Title: Danio rerio pdcd10a Programmed cell death protein 10-A

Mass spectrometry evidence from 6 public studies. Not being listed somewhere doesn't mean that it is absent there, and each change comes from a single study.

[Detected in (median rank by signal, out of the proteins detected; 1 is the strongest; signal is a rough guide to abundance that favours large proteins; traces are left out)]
- ventricle: no. 2000 of 5000 (1 study)
- PAC2 cells: no. 2400 of 6400 (1 study)
- atrium: no. 2300 of 5300 (1 study)
- embryo: no. 3300 of 7700 (1 study)
- sperm: no. 2900 of 4700 (1 study)
- liver: no. 3300 of 5200 (1 study)
- larval trunk: no. 3800 of 6800 (1 study)